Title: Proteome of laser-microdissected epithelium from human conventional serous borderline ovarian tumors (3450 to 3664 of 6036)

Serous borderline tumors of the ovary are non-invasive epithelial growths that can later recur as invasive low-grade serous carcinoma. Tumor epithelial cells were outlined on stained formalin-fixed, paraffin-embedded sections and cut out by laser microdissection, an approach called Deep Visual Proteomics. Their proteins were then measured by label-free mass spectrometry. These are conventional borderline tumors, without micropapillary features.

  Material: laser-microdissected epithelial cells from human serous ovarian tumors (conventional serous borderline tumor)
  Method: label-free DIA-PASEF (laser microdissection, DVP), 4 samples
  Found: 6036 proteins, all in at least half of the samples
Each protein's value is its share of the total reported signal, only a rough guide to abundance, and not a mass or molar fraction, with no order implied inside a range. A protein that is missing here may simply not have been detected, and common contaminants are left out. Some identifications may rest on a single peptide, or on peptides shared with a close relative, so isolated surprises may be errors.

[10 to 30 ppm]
Symbol	Protein
AATF	Protein AATF
ABCF2	ATP-binding cassette sub-family F member 2
ACTR10	Actin-related protein 10
ADAM9	Disintegrin and metalloproteinase domain-containing protein 9
AEBP1	Adipocyte enhancer-binding protein 1
AFG2A	ATPase family gene 2 protein homolog A
AGPAT3	1-acyl-sn-glycerol-3-phosphate acyltransferase gamma
AHCYL2	Adenosylhomocysteinase 3
AHSG	Alpha-2-HS-glycoprotein
AKT1	RAC-alpha serine/threonine-protein kinase
ALAD	Delta-aminolevulinic acid dehydratase
ALDH1A1	Aldehyde dehydrogenase 1A1
APPL2	DCC-interacting protein 13-beta
ARL2	ADP-ribosylation factor-like protein 2
ARMT1	Damage-control phosphatase ARMT1
B4GALT1	Beta-1,4-galactosyltransferase 1
BAG5	BAG family molecular chaperone regulator 5
BBS1	BBSome complex member BBS1
BCAR1	Breast cancer anti-estrogen resistance protein 1
BLMH	Bleomycin hydrolase
BORCS7	BLOC-1-related complex subunit 7
C2CD5	C2 domain-containing protein 5
C2orf49	Ashwin
CALML4	Calmodulin-like protein 4
CAMK2D	Calcium/calmodulin-dependent protein kinase type II subunit delta
CASP7	Caspase-7
CCDC43	Coiled-coil domain-containing protein 43
CD14	Monocyte differentiation antigen CD14
CEP131	Centrosomal protein of 131 kDa
CES2	Cocaine esterase
CHCHD5	Coiled-coil-helix-coiled-coil-helix domain-containing protein 5
CIAO1	Probable cytosolic iron-sulfur protein assembly protein CIAO1
CLP1	Polyribonucleotide 5'-hydroxyl-kinase Clp1
CLSTN1	Calsyntenin-1
CLYBL	Citramalyl-CoA lyase, mitochondrial
COL11A1	Collagen alpha-1(XI) chain
COX7C	Cytochrome c oxidase subunit 7C, mitochondrial
CTBS	Di-N-acetylchitobiase
CTSS	Cathepsin S
CZIB	CXXC motif containing zinc binding protein
DDX31	ATP-dependent DNA helicase DDX31
DERPC	Decreased expression in renal and prostate cancer protein
DNAAF3	Dynein axonemal assembly factor 3
DPF2	Zinc finger protein ubi-d4
DPYD	Dihydropyrimidine dehydrogenase [NADP(+)]
DRC3	Dynein regulatory complex subunit 3
EEFSEC	Selenocysteine-specific elongation factor
EGFR	Epidermal growth factor receptor
EHHADH	Peroxisomal bifunctional enzyme
EML1	Echinoderm microtubule-associated protein-like 1
ENOPH1	Enolase-phosphatase E1
EPDR1	Mammalian ependymin-related protein 1
EPN1	Epsin-1
EPS15	Epidermal growth factor receptor substrate 15
ESPN	Espin
EXOC5	Exocyst complex component 5
EXOC7	Exocyst complex component 7
EXOSC7	Exosome complex component RRP42
EXOSC8	Exosome complex component RRP43
EXOSC9	Exosome complex component RRP45
FBXO7	F-box only protein 7
FCHO2	F-BAR domain only protein 2
FGF2	Fibroblast growth factor 2
FOXJ1	Forkhead box protein J1
FRMD8	FERM domain-containing protein 8
FUT8	Alpha-(1,6)-fucosyltransferase
GALT	Galactose-1-phosphate uridylyltransferase
GATAD2B	Transcriptional repressor p66-beta
GEMIN5	Gem-associated protein 5
GGPS1	Geranylgeranyl pyrophosphate synthase
GLA	Alpha-galactosidase A
GOLGA4	Golgin subfamily A member 4
GOLT1B	Vesicle transport protein GOT1B
GPRC5A	Retinoic acid-induced protein 3
GPX8	Probable glutathione peroxidase 8
HACD2	Very-long-chain (3R)-3-hydroxyacyl-CoA dehydratase 2
HDAC7	Histone deacetylase 7
HERC4	Probable E3 ubiquitin-protein ligase HERC4
HLA-E	HLA class I histocompatibility antigen, alpha chain E
HSBP1	Heat shock factor-binding protein 1
HSPA14	Heat shock 70 kDa protein 14
IFT122	Intraflagellar transport protein 122 homolog
IGKV3D-20	Immunoglobulin kappa variable 3D-20
IGLV1-47	Immunoglobulin lambda variable 1-47
INTS12	Integrator complex subunit 12
INTS2	Integrator complex subunit 2
INTS6	Integrator complex subunit 6
INTS8	Integrator complex subunit 8
IQSEC1	IQ motif and SEC7 domain-containing protein 1
ISG15	Ubiquitin-like protein ISG15
ITGB2	Integrin beta-2
JPT1	Jupiter microtubule associated homolog 1
KLK10	Kallikrein-10
KPNA1	Importin subunit alpha-5
L2HGDH	L-2-hydroxyglutarate dehydrogenase, mitochondrial
LRG1	Leucine-rich alpha-2-glycoprotein
LRP8	Low-density lipoprotein receptor-related protein 8
LSG1	Large subunit GTPase 1 homolog
LYSMD2	LysM and putative peptidoglycan-binding domain-containing protein 2
MDC1	Mediator of DNA damage checkpoint protein 1
METTL1	tRNA (guanine-N(7)-)-methyltransferase
MMAA	Methylmalonic aciduria type A protein, mitochondrial
MOB2	MOB kinase activator 2
MOCS3	Adenylyltransferase and sulfurtransferase MOCS3
MOV10	Helicase MOV-10
MPHOSPH6	M-phase phosphoprotein 6
MRPL21	Large ribosomal subunit protein bL21m
MRPL27	Large ribosomal subunit protein bL27m
MRPL3	Large ribosomal subunit protein uL3m
MRPL40	Large ribosomal subunit protein mL40
MRPS10	Small ribosomal subunit protein uS10m
MT-ND5	NADH-ubiquinone oxidoreductase chain 5
MTHFSD	Methenyltetrahydrofolate synthase domain-containing protein
MTX1	Metaxin-1
MYD88	Myeloid differentiation primary response protein MyD88
MYO18A	Unconventional myosin-XVIIIa
MYO5C	Unconventional myosin-Vc
NAV3	Neuron navigator 3
NDUFAF4	NADH dehydrogenase [ubiquinone] 1 alpha subcomplex assembly factor 4
NFIB	Nuclear factor 1 B-type
NGEF	Ephexin-1
NIP7	60S ribosome subunit biogenesis protein NIP7 homolog
NOL10	Nucleolar protein 10
NOL11	Nucleolar protein 11
NOP9	Nucleolar protein 9
OAS3	2'-5'-oligoadenylate synthase 3
OSTF1	Osteoclast-stimulating factor 1
PARP14	Protein mono-ADP-ribosyltransferase PARP14
PARVA	Alpha-parvin
PATJ	InaD-like protein
PDF	Peptide deformylase, mitochondrial
PDP1	[Pyruvate dehydrogenase [acetyl-transferring]]-phosphatase 1, mitochondrial
PEX6	Peroxisomal ATPase PEX6
PHKA2	Phosphorylase b kinase regulatory subunit alpha, liver isoform
PHYHD1	Phytanoyl-CoA dioxygenase domain-containing protein 1
PLEKHA6	Pleckstrin homology domain-containing family A member 6
PNO1	RNA-binding protein PNO1
POGLUT1	Protein O-glucosyltransferase 1
POLD2	DNA polymerase delta subunit 2
POLR1B	DNA-directed RNA polymerase I subunit RPA2
POLR2H	DNA-directed RNA polymerases I, II, and III subunit RPABC3
PPCS	Phosphopantothenate--cysteine ligase
PPFIBP2	Liprin-beta-2
PPIE	Peptidyl-prolyl cis-trans isomerase E
PPIP5K2	Inositol hexakisphosphate and diphosphoinositol-pentakisphosphate kinase 2
PPP4R3A	Serine/threonine-protein phosphatase 4 regulatory subunit 3A
PRKAR2B	cAMP-dependent protein kinase type II-beta regulatory subunit
PRPS1	Ribose-phosphate pyrophosphokinase 1
PSME3IP1	PSME3-interacting protein
PSMF1	Proteasome inhibitor PI31 subunit
PTPN12	Tyrosine-protein phosphatase non-receptor type 12
PTPRF	Receptor-type tyrosine-protein phosphatase F
RAB11FIP1	Rab11 family-interacting protein 1
RABGGTB	Geranylgeranyl transferase type-2 subunit beta
RAD21	Double-strand-break repair protein rad21 homolog
RAI14	Ankycorbin
RALGAPB	Ral GTPase-activating protein subunit beta
RASAL1	RasGAP-activating-like protein 1
RDH11	Retinol dehydrogenase 11
RNF170	E3 ubiquitin-protein ligase RNF170
ROBO2	Roundabout homolog 2
RP2	Protein XRP2
RPAP3	RNA polymerase II-associated protein 3
RPF1	Ribosome production factor 1
RPRD2	Regulation of nuclear pre-mRNA domain-containing protein 2
RRAGA	Ras-related GTP-binding protein A
S100A14	Protein S100-A14
SAMD1	Sterile alpha motif domain-containing protein 1
SAP130	Histone deacetylase complex subunit SAP130
SAP30L	Histone deacetylase complex subunit SAP30L
SEC24D	Protein transport protein Sec24D
SEC62	Translocation protein SEC62
SEH1L	Nucleoporin SEH1
SEPTIN10	Septin-10
SLC35A2	UDP-galactose translocator
SLC39A6	Zinc transporter ZIP6
SLC67A1	Solute carrier family 67 member A1
SMAP2	Stromal membrane-associated protein 2
SNX18	Sorting nexin-18
SOX17	Transcription factor SOX-17
SPATS2L	SPATS2-like protein
SPRY1	Protein sprouty homolog 1
SPTLC2	Serine palmitoyltransferase 2
STRN	Striatin
SUDS3	Sin3 histone deacetylase corepressor complex component SDS3
SUPV3L1	ATP-dependent RNA helicase SUPV3L1, mitochondrial
SYAP1	Synapse-associated protein 1
TACC1	Transforming acidic coiled-coil-containing protein 1
TAX1BP3	Tax1-binding protein 3
TBRG4	FAST kinase domain-containing protein 4
THY1	Thy-1 membrane glycoprotein
TIGAR	Fructose-2,6-bisphosphatase TIGAR
TMBIM1	Protein lifeguard 3
TMEM41A	Transmembrane protein 41A
TMEM65	Transmembrane protein 65
TMT1B	Thiol S-methyltransferase TMT1B
TRMT2A	tRNA (uracil-5-)-methyltransferase homolog A
TRPS1	Zinc finger transcription factor Trps1
UBE2Q1	Ubiquitin-conjugating enzyme E2 Q1
UBXN10	UBX domain-containing protein 10
UCHL5	Ubiquitin carboxyl-terminal hydrolase isozyme L5
UPP1	Uridine phosphorylase 1
UTP18	U3 small nucleolar RNA-associated protein 18 homolog
VIPAS39	Spermatogenesis-defective protein 39 homolog
WDR11	WD repeat-containing protein 11
WDR19	WD repeat-containing protein 19
WDR45B	WD repeat domain phosphoinositide-interacting protein 3
WDR91	WD repeat-containing protein 91
WRAP53	Telomerase Cajal body protein 1
WT1	Wilms tumor protein
XRCC4	DNA repair protein XRCC4
XRN1	5'-3' exoribonuclease 1
ZCCHC8	Zinc finger CCHC domain-containing protein 8
ZDHHC13	Palmitoyltransferase ZDHHC13
ZPR1	Zinc finger protein ZPR1